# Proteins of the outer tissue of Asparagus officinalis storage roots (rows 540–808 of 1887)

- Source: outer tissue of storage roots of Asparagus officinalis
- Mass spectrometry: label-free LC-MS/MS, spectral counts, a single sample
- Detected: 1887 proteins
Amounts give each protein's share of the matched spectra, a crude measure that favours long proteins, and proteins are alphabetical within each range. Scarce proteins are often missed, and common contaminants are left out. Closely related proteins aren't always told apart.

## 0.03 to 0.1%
- 1150668907 probable aquaporin PIP1-2
- 1150669587 26S proteasome non-ATPase regulatory subunit 8 homolog A
- 1150670012 anthranilate synthase alpha subunit 1, chloroplastic-like, partial
- 1150670248 probable calcium-binding protein CML7
- 1150670309 polyadenylate-binding protein 2-like
- 1150670704 probable carboxylesterase 3
- 1150671332 uncharacterized protein LOC109828428
- 1150671988 stem-specific protein TSJT1-like
- 1150672670 cyclic phosphodiesterase-like
- 1150673861 hydroxyphenylpyruvate reductase-like
- 1150674841 eukaryotic translation initiation factor 3 subunit D-like, partial
- 1150675020 leucine aminopeptidase 2, chloroplastic-like
- 1150675350 17.0 kDa class II heat shock protein-like
- 1150675707 ubiquitin fusion degradation protein 1 homolog
- 1150675883 threonine--tRNA ligase, mitochondrial 1
- 1150676164 60S ribosomal protein L31
- 1150676274 40S ribosomal protein S24-1-like
- 1150676294 28 kDa heat- and acid-stable phosphoprotein
- 1150676304 signal recognition particle receptor subunit beta-like
- 1150676315 RGG repeats nuclear RNA binding protein A-like
- 1150676325 far upstream element-binding protein 2-like
- 1150676344 ras-related protein RIC1-like
- 1150677196 protein BTR1-like
- 1150677314 probable voltage-gated potassium channel subunit beta
- 1150677320 UDP-sugar pyrophosphorylase isoform X1
- 1150677440 chaperonin CPN60-2, mitochondrial-like
- 1150679105 proteasome subunit beta type-1-like
- 1150679542 plastidic ATP/ADP-transporter-like
- 1150679867 aminopeptidase M1-like
- 1150680001 translation machinery-associated protein 22
- 1150680042 serine-threonine kinase receptor-associated protein-like
- 1150680081 transmembrane 9 superfamily member 7-like
- 1150680557 neurofilament heavy polypeptide-like
- 1150680751 iron-sulfur cluster assembly protein 1-like
- 1150681239 proteasome subunit alpha type-4-like
- 1150681439 B-cell receptor-associated protein 31-like isoform X1
- 1150681813 22.0 kDa class IV heat shock protein-like
- 1150682520 60S ribosomal protein L35a-1-like
- 1150683419 flavonoid 3',5'-methyltransferase-like
- 1150683459 eukaryotic translation initiation factor 3 subunit B-like
- 1150683658 uncharacterized protein LOC109830217
- 1150683835 alcohol dehydrogenase 1
- 1150684097 40S ribosomal protein S10-1-like
- 1150684211 40S ribosomal protein S25-4-like
- 1150684259 eukaryotic translation initiation factor 3 subunit M-like
- 1150684665 gamma carbonic anhydrase-like 2, mitochondrial
- 1150684829 translocon-associated protein subunit beta-like
- 1150684879 lysine--tRNA ligase
- 1150686443 pyruvate dehydrogenase E1 component subunit alpha, mitochondrial
- 1150686999 10 kDa chaperonin, mitochondrial-like
- 1150687058 glutathione synthetase, chloroplastic-like isoform X2
- 1150687207 bifunctional 3-dehydroquinate dehydratase/shikimate dehydrogenase, chloroplastic-like
- 1150687521 dnaJ protein ERDJ3B-like
- 1150688798 60S ribosomal protein L34-like
- 1150688889 40S ribosomal protein S9-2
- 1150689072 apoptotic chromatin condensation inducer in the nucleus
- 1150689495 histone H3.3
- 1150689649 glucose-6-phosphate isomerase 1, chloroplastic
- 1150690421 thiosulfate/3-mercaptopyruvate sulfurtransferase 2-like
- 1150690950 NAD(P)H dehydrogenase (quinone) FQR1
- 1150691090 probable histone H2A.3
- 1150691172 tryptophan synthase beta chain 1
- 1150691259 uncharacterized protein LOC109833371
- 1150691265 squalene synthase-like
- 1150691461 auxin-repressed 12.5 kDa protein
- 1150691782 peroxidase N-like
- 1150692283 uncharacterized protein LOC109833719
- 1150692311 uncharacterized protein LOC109833732
- 1150692551 cytochrome b-c1 complex subunit 7-2
- 1150692553 40S ribosomal protein S2-2-like
- 1150693629 transmembrane protein 184C-like
- 1150693956 cytochrome c oxidase subunit 6a, mitochondrial-like
- 1150694000 cytochrome P450 90B2-like
- 1150694320 alpha-1,4-glucan-protein synthase
- 1150694351 protein SPIRAL1-like 3
- 1150694549 phospho-2-dehydro-3-deoxyheptonate aldolase 2, chloroplastic-like
- 1150694767 glucan endo-1,3-beta-glucosidase 7-like
- 1150696142 WD-40 repeat-containing protein MSI4-like
- 1150696263 N-alpha-acetyltransferase 15, NatA auxiliary subunit, partial
- 1150696299 protein ROOT HAIR DEFECTIVE 3-like
- 1150697640 phosphoenolpyruvate carboxykinase (ATP)
- 1150697646 phosphoglycerate mutase-like protein 1 isoform X1
- 1150697669 probable aquaporin PIP2-2
- 1150698610 nascent polypeptide-associated complex subunit beta-like
- 1150698695 protein argonaute 1A-like
- 1150698783 ATP synthase subunit delta', mitochondrial
- 1150698995 diphosphomevalonate decarboxylase MVD2, peroxisomal-like
- 1150699214 elicitor-responsive protein 3-like
- 1150699389 alpha-soluble NSF attachment protein-like
- 1150700257 ribulose-phosphate 3-epimerase, cytoplasmic isoform-like
- 1150701179 uncharacterized protein LOC109837523
- 1150701293 60S ribosomal protein L5
- 1150701562 subtilisin-like protease SBT3.17
- 1150701685 synaptotagmin-2-like
- 1150702484 beta-galactosidase 3
- 1150702654 uncharacterized protein LOC109838014
- 1150702878 hydroxymethylglutaryl-CoA synthase-like
- 1150704732 nucleoside diphosphate kinase 1-like
- 1150705445 ubiquitin carboxyl-terminal hydrolase 3-like
- 1150705534 60S ribosomal protein L15-1-like
- 1150705932 pectin acetylesterase 7-like
- 1150706441 aspartate aminotransferase, cytoplasmic-like
- 1150706509 eukaryotic translation initiation factor 2 subunit alpha homolog
- 1150706675 60S ribosomal protein L27-3
- 1150706734 dynamin-related protein 5A
- 1150707288 serine/threonine-protein phosphatase 2A 65 kDa regulatory subunit A beta isoform-like
- 1150708418 NADP-dependent malic enzyme isoform X1
- 1150708871 long chain acyl-CoA synthetase 4-like
- 1150709069 NADH dehydrogenase [ubiquinone] iron-sulfur protein 7, mitochondrial
- 1150709408 glycerophosphodiester phosphodiesterase GDPDL3-like
- 1150709453 26S proteasome non-ATPase regulatory subunit 12 homolog A-like
- 1150709475 proteasome subunit beta type-7-A-like
- 1150709629 uncharacterized protein LOC109841028
- 1150709877 oryzain alpha chain-like
- 1150710314 3-oxo-Delta(4,5)-steroid 5-beta-reductase-like
- 1150710465 NADPH--cytochrome P450 reductase-like
- 1150710488 plasma membrane ATPase
- 1150711197 aspartyl protease AED1-like
- 1150711284 uncharacterized protein LOC109841763
- 1150712158 uncharacterized protein At5g39570-like
- 1150712977 probable acyl-CoA dehydrogenase IBR3
- 1150713160 V-type proton ATPase subunit E-like
- 1150713539 26S proteasome non-ATPase regulatory subunit 14 homolog
- 1150714410 60S ribosomal protein L36a
- 1150714840 probable steroid-binding protein 3
- 1150715194 thioredoxin reductase NTRB-like
- 1150716018 organellar oligopeptidase A, chloroplastic/mitochondrial-like
- 1150716090 3-deoxy-manno-octulosonate cytidylyltransferase, mitochondrial-like
- 1150716248 presequence protease 1, chloroplastic/mitochondrial-like
- 1150716604 T-complex protein 1 subunit alpha
- 1150716769 CSC1-like protein ERD4
- 1150716849 ubiquitin receptor RAD23d-like
- 1150717089 glutamine synthetase nodule isozyme-like
- 1150717569 myb-like protein X
- 1150718031 NADH dehydrogenase [ubiquinone] 1 alpha subcomplex subunit 13-B-like
- 1150718365 ornithine aminotransferase, mitochondrial
- 1150718421 peroxisomal (S)-2-hydroxy-acid oxidase-like
- 1150720078 probable peroxygenase 5
- 1150720568 multiprotein-bridging factor 1b-like, partial
- 1150720972 probable aldehyde dehydrogenase
- 1150721328 GTP-binding nuclear protein Ran-2-like
- 1150721605 fumarate hydratase 1, mitochondrial
- 1150722186 cell division cycle protein 48 homolog
- 1150722714 T-complex protein 1 subunit delta
- 1150723526 3-oxo-Delta(4,5)-steroid 5-beta-reductase-like
- 1150723532 uncharacterized protein LOC109847724
- 1150723654 soluble inorganic pyrophosphatase 6, chloroplastic, partial
- 1150724127 acetate/butyrate--CoA ligase AAE7, peroxisomal-like
- 1150724328 ferredoxin--NADP reductase, root isozyme, chloroplastic-like
- 1150724905 dolichyl-diphosphooligosaccharide--protein glycosyltransferase subunit 1A
- 1150725083 V-type proton ATPase subunit D
- 1150725682 clathrin heavy chain 1-like isoform X2
- 1150726005 proteasome subunit alpha type-5 isoform X3
- 1150726274 3-ketoacyl-CoA thiolase 2, peroxisomal-like
- 1150726395 eukaryotic translation initiation factor 2 subunit beta-like
- 1150726430 heat shock cognate 70 kDa protein 2-like
- 1150726553 spermidine synthase 1
- 1150726656 protein argonaute 4B-like
- 1150726786 phosphomannomutase
- 1150727038 glucosidase 2 subunit beta
- 1150727114 acyl carrier protein 1, chloroplastic-like
- 1150727189 ferredoxin-dependent glutamate synthase, chloroplastic-like
- 1150727774 60S ribosomal protein L22-2-like
- 1150727800 adenine phosphoribosyltransferase 1-like
- 1150727876 NADH dehydrogenase [ubiquinone] 1 alpha subcomplex subunit 9, mitochondrial
- 1150728030 uncharacterized protein At3g03773-like
- 1150728531 proteasome subunit beta type-4
- 1150730519 SKP1-like protein 1B
- 1150731287 mannose-specific lectin-like
- 1150731934 nucleolin 1
- 1150732534 monocopper oxidase-like protein SKU5
- 1150732546 probable LL-diaminopimelate aminotransferase, chloroplastic
- 1150732987 eukaryotic translation initiation factor 3 subunit E
- 1150733052 sulfite reductase [ferredoxin], chloroplastic-like
- 1150733106 T-complex protein 1 subunit epsilon-like
- 1150733290 actin-depolymerizing factor 7-like
- 1150733323 vesicle-associated protein 1-1-like
- 1150733557 stomatin-like protein 2, mitochondrial
- 1150733991 probable mitochondrial-processing peptidase subunit beta, mitochondrial
- 1150734003 CAP-Gly domain-containing linker protein 1
- 1150734036 26S proteasome non-ATPase regulatory subunit 11 homolog
- 1150734775 40S ribosomal protein S12-like
- 1150735241 uncharacterized protein At2g37660, chloroplastic-like isoform X2
- 1150735834 NADH dehydrogenase [ubiquinone] 1 beta subcomplex subunit 9
- 1150735930 tropinone reductase homolog At2g29290-like
- 1150736200 probable aldehyde dehydrogenase
- 1150736584 3-oxoacyl-[acyl-carrier-protein] reductase 4-like
- 1150736661 NADH dehydrogenase [ubiquinone] flavoprotein 2, mitochondrial
- 1150738930 uncharacterized protein LOC109821833
- 1150739066 leukotriene A-4 hydrolase homolog
- 1150739204 proliferating cell nuclear antigen-like
- 1150739698 asparagine--tRNA ligase, cytoplasmic 1-like
- 1150739880 universal stress protein PHOS32-like
- 1150740680 ATP-citrate synthase alpha chain protein 2
- 1150741027 annexin-like protein RJ4
- 1150741315 MICOS complex subunit MIC60 isoform X1
- 1150742517 cytochrome b-c1 complex subunit Rieske-4, mitochondrial-like, partial
- 1150743002 elongation factor Tu, chloroplastic-like
- 1150743290 E3 ubiquitin-protein ligase UPL1-like
- 1150743363 leucine--tRNA ligase, cytoplasmic
- 1150743591 nicalin
- 1150743740 isocitrate dehydrogenase
- 1150744316 cytochrome b5-like
- 1150745938 cytosolic sulfotransferase 12-like
- 1150746122 membrane steroid-binding protein 1-like
- 1150746552 RNA-binding KH domain-containing protein PEPPER-like
- 1150746767 NAD-dependent malic enzyme 62 kDa isoform, mitochondrial
- 1150746950 60S ribosomal protein L13-1-like isoform X2
- 1150746986 70 kDa peptidyl-prolyl isomerase-like
- 1150747024 trans-resveratrol di-O-methyltransferase-like
- 1150747261 UPF0664 stress-induced protein C29B12.11c
- 1150747293 6-phosphogluconate dehydrogenase, decarboxylating 3-like
- 1150748158 cytochrome P450-like
- 1150748717 ferredoxin, root R-B2-like
- 1150748888 glutathione S-transferase F10-like
- 1150748927 phenylalanine ammonia-lyase-like
- 1150749205 succinate dehydrogenase subunit 6, mitochondrial
- 1150749373 acyl-CoA-binding protein-like
- 1150750260 far upstream element-binding protein 2-like
- FT1 6(G)-fructosyltransferase

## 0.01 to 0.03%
- 1150670022 protein transport protein Sec61 subunit alpha-like
- 1150672523 putrescine hydroxycinnamoyltransferase 1-like
- 1150672892 transmembrane emp24 domain-containing protein p24beta2-like
- 1150672949 aspartic proteinase oryzasin-1-like
- 1150676773 enhancer of mRNA-decapping protein 4-like isoform X1
- 1150677965 monosaccharide-sensing protein 2-like isoform X1
- 1150679487 40S ribosomal protein S24-1
- 1150680865 ATP synthase subunit O, mitochondrial
- 1150681399 alpha-xylosidase 1-like
- 1150682782 UDP-glucuronic acid decarboxylase 6-like
- 1150682857 glutathione S-transferase DHAR2-like
- 1150683706 60S ribosomal protein L38-like
- 1150683982 dirigent protein 22-like
- 1150683994 protein disulfide isomerase-like 5-2
- 1150684524 succinate dehydrogenase subunit 5, mitochondrial-like
- 1150686341 dihydrolipoyl dehydrogenase 1, mitochondrial-like
- 1150690279 tryptophan synthase alpha chain-like isoform X1
- 1150691386 metacaspase-4-like
- 1150696691 uncharacterized protein LOC109835716 isoform X1
- 1150698868 protein-L-isoaspartate O-methyltransferase-like isoform X1
- 1150699584 succinate dehydrogenase subunit 7, mitochondrial-like
- 1150700013 TOM1-like protein 2
- 1150701364 proteasome subunit beta type-5-B-like
- 1150701565 importin beta-like SAD2
- 1150701928 arginase 1, mitochondrial
- 1150703248 uncharacterized protein LOC109838270
- 1150706619 ABC transporter E family member 2 isoform X1
- 1150709352 proton pump-interactor 1-like
- 1150709671 uncharacterized protein LOC109841042
- 1150709973 proteasome subunit beta type-6
- 1150710298 probable protein phosphatase 2C 60
- 1150710306 eukaryotic translation initiation factor-like
- 1150715038 zinc finger CCCH domain-containing protein 14-like
- 1150726320 tubulin alpha-3 chain-like
- 1150727702 NADH--cytochrome b5 reductase 1 isoform X1
- 1150727770 uncharacterized protein LOC109849303 isoform X1
- 1150728169 ABC transporter F family member 1
- 1150734400 aldehyde dehydrogenase family 2 member C4-like
- 1150736510 prohibitin-3, mitochondrial-like
- 1150738645 probable signal peptidase complex subunit 2
- 1150741002 thioredoxin-like protein CXXS1
- 1150741262 probable glucan 1,3-alpha-glucosidase, partial
- 1150741480 peroxisomal acyl-coenzyme A oxidase 1-like
- 1150743377 stromal 70 kDa heat shock-related protein, chloroplastic-like
- 1150743679 methylthioribose-1-phosphate isomerase
- 1150744766 acetyl-coenzyme A synthetase, chloroplastic/glyoxysomal
- 1150746460 eukaryotic translation initiation factor
- 1150746763 transketolase, chloroplastic-like isoform X1
- 1150748446 60S acidic ribosomal protein P2A-like